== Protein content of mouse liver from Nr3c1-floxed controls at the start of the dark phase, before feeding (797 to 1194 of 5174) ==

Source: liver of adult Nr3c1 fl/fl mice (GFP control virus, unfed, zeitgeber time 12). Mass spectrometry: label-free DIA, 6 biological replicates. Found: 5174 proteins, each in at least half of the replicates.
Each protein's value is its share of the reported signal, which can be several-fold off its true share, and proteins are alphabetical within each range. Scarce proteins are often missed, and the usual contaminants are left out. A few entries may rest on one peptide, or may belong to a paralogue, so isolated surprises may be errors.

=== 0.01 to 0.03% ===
  Abca9 [Q8K449]
  Abcb1a [P21447]
  Abcc2 [Q8VI47]
  Acaca [Q5SWU9]
  Acad10 [Q8K370]
  Acad8 [Q9D7B6]
  Acad9 [Q8JZN5]
  Acot1 [O55137]
  Acp1 [Q9D358]
  Acsm3 [Q3UNX5]
  Actr2 [P61161]
  Acy3 [Q91XE4]
  Adhfe1 [Q8R0N6]
  Adrm1 [Q9JKV1]
  Afmid [Q8K4H1]
  Agpat2 [Q8K3K7]
  Ahdc1 [Q6PAL7]
  Ak4 [Q9WUR9]
  Aldoa [P05064]
  Alg12 [Q8VDB2]
  Anxa2 [P07356]
  Ap1b1 [O35643]
  Ap2a2 [P17427]
  Ap2b1 [Q9DBG3]
  Ap2m1 [P84091]
  Apoa1 [Q00623]
  Aqp1 [Q02013]
  Arcn1 [Q5XJY5]
  Arf6 [P62331]
  Arpc1a [Q9R0Q6]
  As3mt [Q91WU5]
  Aspg [A0JNU3]
  Atad3a [Q925I1]
  Atic [Q9CWJ9]
  Atp11c [Q9QZW0]
  Atp2a2 [O55143]
  Atp5mj [P56379]
  Atp5mk [Q78IK2]
  Atp6v0d1 [P51863]
  Bbox1 [Q924Y0]
  Bcap31 [Q61335]
  Bpnt1 [Q9Z0S1]
  Bsg [P18572]
  C1qbp [O35658]
  C3 [P01027]
  Ca14 [Q9WVT6]
  Ca5a [P23589]
  Calm1/Calm2/Calm3 [P0DP26]
  Calu [O35887]
  Cand1 [Q6ZQ38]
  Cap1 [P40124]
  Caprin1 [Q60865]
  Capza2 [P47754]
  Capzb [P47757]
  Cbr4 [Q91VT4]
  Ccs [Q9WU84]
  Cct7 [P80313]
  Cd81 [P35762]
  Cdc42 [P60766]
  Cdk2 [P97377]
  Cenpv [Q9CXS4]
  Cept1 [Q8BGS7]
  Ces2e [Q8BK48]
  Cfl2 [P45591]
  Chchd2 [Q9D1L0]
  Chchd3 [Q9CRB9]
  Chid1 [Q922Q9]
  Cisd2 [Q9CQB5]
  Clec16a [Q80U30]
  Clta [O08585]
  Cltb [Q6IRU5]
  Cluh [Q5SW19]
  Clybl [Q8R4N0]
  Cndp2 [Q9D1A2]
  Cnpy2 [Q9QXT0]
  Col2a1 [P28481]
  Copb1 [Q9JIF7]
  Copb2 [O55029]
  Copz1 [P61924]
  Coq9 [Q8K1Z0]
  Cox6a1 [P43024]
  Cox7a2 [P48771]
  Creg1 [O88668]
  Crip2 [Q9DCT8]
  Crot [Q9DC50]
  Csnk2a2 [O54833]
  Ctnna1 [P26231]
  Ctsh [P49935]
  Cttn [Q60598]
  Cttnbp2 [B9EJA2]
  Cttnbp2nl [Q99LJ0]
  Cyp2b9 [P12790]
  Cyp2c40 [P56657]
  Cyp2c55 [Q9D816]
  Cyp2j5 [O54749]
  Cyp4a10 [O88833]
  Cyp4a14 [O35728]
  Cyp4f14 [Q9EP75]
  Cyp4v2 [Q9DBW0]
  Cyp51a1 [Q8K0C4]
  Dad1 [P61804]
  Ddb1 [Q3U1J4]
  Ddi2 [A2ADY9]
  Ddx1 [Q91VR5]
  Ddx39b [Q9Z1N5]
  Dennd4c [A6H8H2]
  Dglucy [Q8BH86]
  Dicer1 [Q8R418]
  Dnajc10 [Q9DC23]
  Dpp7 [Q9ET22]
  Dynll2 [Q9D0M5]
  Ehd3 [Q9QXY6]
  Eif2s3y [Q9Z0N2]
  Eif3a [P23116]
  Eif3c [Q8R1B4]
  Eif3e [P60229]
  Eif3f [Q9DCH4]
  Eif3j1/Eif3j2 [Q3UGC7]
  Eif4b [Q8BGD9]
  Eif4g1 [Q6NZJ6]
  Eif4h [Q9WUK2]
  Eif5 [P59325]
  Endog [O08600]
  Epm2aip1 [Q8VEH5]
  Eppk1 [Q8R0W0]
  Eprs1 [Q8CGC7]
  Erc2 [Q6PH08]
  Erp29 [P57759]
  Erp44 [Q9D1Q6]
  Faah [O08914]
  Fabp4 [P04117]
  Fahd1 [Q8R0F8]
  Fam162a [Q9D6U8]
  Farsb [Q9WUA2]
  Fech [P22315]
  Fermt2 [Q8CIB5]
  Fgg [Q8VCM7]
  Fkbp1a [P26883]
  Fkbp3 [Q62446]
  Fkbp4 [P30416]
  Flnb [Q80X90]
  Fn1 [P11276]
  Fth1 [P09528]
  Fus [P56959]
  G3bp2 [P97379]
  Gamt [O35969]
  Gars1 [Q9CZD3]
  Gcat [O88986]
  Gchfr [P99025]
  Gcsh [Q91WK5]
  Gdi1 [P50396]
  Gimap8 [Q75N62]
  Gjb1 [P28230]
  Gldc [Q91W43]
  Glrx [Q9QUH0]
  Glrx3 [Q9CQM9]
  Glrx5 [Q80Y14]
  Glyctk [Q8QZY2]
  Gmppb [Q8BTZ7]
  Gpam [Q61586]
  Gpd2 [Q64521]
  Gpt2 [Q8BGT5]
  Gpx4 [O70325]
  Gss [P51855]
  Gsta2 [P10648]
  H2-K1 [P01901]
  H2az1/H2az2 [P0C0S6]
  Hacd3 [Q8K2C9]
  Hao1 [Q9WU19]
  Haus8 [Q99L00]
  Hdac1 [O09106]
  Hdgf [P51859]
  Hdhd3 [Q9CYW4]
  Hdlbp [Q8VDJ3]
  Higd1a [Q9JLR9]
  Hm13 [Q9D8V0]
  Hmgcs1 [Q8JZK9]
  Hnrnpa3 [Q8BG05]
  Hnrnpab [Q99020]
  Hnrnpc [Q9Z204]
  Hnrnpd [Q60668]
  Hnrnpf [Q9Z2X1]
  Hnrnph1 [O35737]
  Hnrnpl [Q8R081]
  Hnrnpm [Q9D0E1]
  Hpgd [Q8VCC1]
  Hpx [Q91X72]
  Hrg [Q9ESB3]
  Hsd17b11 [Q9EQ06]
  Hsd17b12 [O70503]
  Hsd3b5 [Q61694]
  Hsd3b7 [Q9EQC1]
  Hsdl2 [Q2TPA8]
  Iars1 [Q8BU30]
  Ide [Q9JHR7]
  Ido2 [Q8R0V5]
  Ifi30 [Q9ESY9]
  Ift27 [Q9D0P8]
  Iigp1 [Q9QZ85]
  Isoc1 [Q91V64]
  Itgb1 [P09055]
  Iyd [Q9DCX8]
  Jade2 [Q6ZQF7]
  Jmy [Q9QXM1]
  Khsrp [Q3U0V1]
  Kiaa2013 [Q91X21]
  Kyat1 [Q8BTY1]
  L2hgdh [Q91YP0]
  Lactb [Q9EP89]
  Lars1 [Q8BMJ2]
  Lcp1 [Q61233]
  Lipa [Q9Z0M5]
  Lmnb2 [P21619]
  Lrpprc [Q6PB66]
  Lrrc7 [Q80TE7]
  Lsm1 [Q8VC85]
  Macrod1 [Q922B1]
  Macroh2a2 [Q8CCK0]
  Man2a1 [P27046]
  Manf [Q9CXI5]
  Map4k4 [P97820]
  Mapk9 [Q9WTU6]
  Mecr [Q9DCS3]
  Mink1 [Q9JM52]
  Mlec [Q6ZQI3]
  Mlycd [Q99J39]
  Mocs3 [A2BDX3]
  Mogs [Q80UM7]
  Mpp7 [Q8BVD5]
  Mrps2 [Q924T2]
  Mrps35 [Q8BJZ4]
  Mtx1 [P47802]
  Mup17 [B5X0G2]
  Myh10 [Q61879]
  Myh9 [Q8VDD5]
  Myl1 [P05977]
  Naa16 [Q9DBB4]
  Nampt [Q99KQ4]
  Nars1 [Q8BP47]
  Ndst1 [Q3UHN9]
  Ndufa7 [Q9Z1P6]
  Ndufb6 [Q3UIU2]
  Ndufb7 [Q9CR61]
  Ndufb8 [Q9D6J5]
  Ndufs5 [Q99LY9]
  Ndufs6 [P52503]
  Ndufs8 [Q8K3J1]
  Nf1 [Q04690]
  Nipsnap3b [Q9CQE1]
  Nono [Q99K48]
  Nsdhl [Q9R1J0]
  Nucb1 [Q02819]
  Ociad1 [Q9CRD0]
  Ola1 [Q9CZ30]
  Oplah [Q8K010]
  Papss2 [O88428]
  Pcbp1 [P60335]
  Pcmtd1 [P59913]
  Pdxk [Q8K183]
  Pdzk1 [Q9JIL4]
  Pgam1 [Q9DBJ1]
  Phyh [O35386]
  Pkm [P52480]
  Pm20d1 [Q8C165]
  Pmm2 [Q9Z2M7]
  Pno1 [Q9CPS7]
  Poglut2 [Q9JHP7]
  Polr2a [P08775]
  Polr3c [Q9D483]
  Pon3 [Q62087]
  Ppid [Q9CR16]
  Ppp1ca [P62137]
  Ppp2ca [P63330]
  Ppp2r1a [Q76MZ3]
  Prdx4 [O08807]
  Prep [Q9QUR6]
  Prodh2 [Q8VCZ9]
  Psma3 [O70435]
  Psmb2 [Q9R1P3]
  Psmb5 [O55234]
  Psmb7 [P70195]
  Psmc1 [P62192]
  Psmc2 [P46471]
  Psmc3 [O88685]
  Psmc4 [P54775]
  Psmc5 [P62196]
  Psmc6 [P62334]
  Psmd1 [Q3TXS7]
  Psmd11 [Q8BG32]
  Psmd12 [Q9D8W5]
  Psmd14 [O35593]
  Psmd2 [Q8VDM4]
  Psmd4 [O35226]
  Psmd7 [P26516]
  Psmd9 [Q9CR00]
  Ptbp1 [P17225]
  Ptgr2 [Q8VDQ1]
  Pum3 [Q8BKS9]
  Pura [P42669]
  Purb [O35295]
  Pzp [Q61838]
  Qars1 [Q8BML9]
  Rab14 [Q91V41]
  Rab18 [P35293]
  Rab1b [Q9D1G1]
  Rab2a [P53994]
  Rab7a [P51150]
  Rab8a [P55258]
  Rac1 [P63001]
  Rad23a [P54726]
  Rad23b [P54728]
  Rap1a [P62835]
  Rars1 [Q9D0I9]
  Rbp4 [Q00724]
  Rhoa [Q9QUI0]
  Rmdn1 [Q9DCV4]
  Rmdn3 [Q3UJU9]
  Rnf2 [Q9CQJ4]
  Rpl22 [P67984]
  Rpl37a [P61514]
  Rpl5 [P47962]
  Rps15 [P62843]
  Rps27l [Q6ZWY3]
  Rtcb [Q99LF4]
  Sacm1l [Q9EP69]
  Sars1 [P26638]
  Scly [Q9JLI6]
  Sec13 [Q9D1M0]
  Sec24a [Q3U2P1]
  Sec31a [Q3UPL0]
  Secisbp2l [Q6A098]
  Selenoi [Q80TA1]
  Serbp1 [Q9CY58]
  Serpina1d [Q00897]
  Serpinc1 [P32261]
  Sfmbt1 [Q9JMD1]
  Sh3bgrl [Q9JJU8]
  Shpk [Q9D5J6]
  Skp1 [Q9WTX5]
  Slc22a27 [Q76M72]
  Slc29a1 [Q9JIM1]
  Snrpd2 [P62317]
  Snrpd3 [P62320]
  Snu13 [Q9D0T1]
  Snx3 [O70492]
  Sorbs1 [Q62417]
  Spcs2 [Q9CYN2]
  Sptan1 [P16546]
  Spty2d1 [Q68FG3]
  Srd5a1 [Q68FF9]
  Srm [Q64674]
  Srsf2 [Q62093]
  Srsf3 [P84104]
  Srsf7 [Q8BL97]
  Ssr1 [Q9CY50]
  Stip1 [Q60864]
  Stoml2 [Q99JB2]
  Suclg2 [Q9Z2I8]
  Sumo3 [Q9Z172]
  Synm [Q70IV5]
  Tbk1 [Q9WUN2]
  Tdo2 [P48776]
  Thnsl2 [Q80W22]
  Timm44 [O35857]
  Tln1 [P26039]
  Tmed10 [Q9D1D4]
  Tmed9 [Q99KF1]
  Tmem205 [Q91XE8]
  Tomm70 [Q9CZW5]
  Tpp1 [O89023]
  Tpp2 [Q64514]
  Tpt1 [P63028]
  Ttc39c [Q8VE09]
  Tubb5 [P99024]
  Txn [P10639]
  Txndc11 [Q8K2W3]
  Txndc17 [Q9CQM5]
  Txnrd1 [Q9JMH6]
  Txnrd3 [Q99MD6]
  Ube2d2 [P62838]
  Ube2v2 [Q9D2M8]
  Ufm1 [P61961]
  Uggt1 [Q6P5E4]
  Ugt1a9 [Q62452]
  Unc13d [B2RUP2]
  Urod [P70697]
  Uso1 [Q9Z1Z0]
  Usp5 [P56399]
  Vars1 [Q9Z1Q9]
  Vcl [Q64727]
  Vps35 [Q9EQH3]
  Vwa5a [Q99KC8]
  Vwa8 [Q8CC88]
  Wdr81 [Q5ND34]
  Xab2 [Q9DCD2]
  Ywhag [P61982]
  Ywhah [P68510]
  Znf687 [Q9D2D7]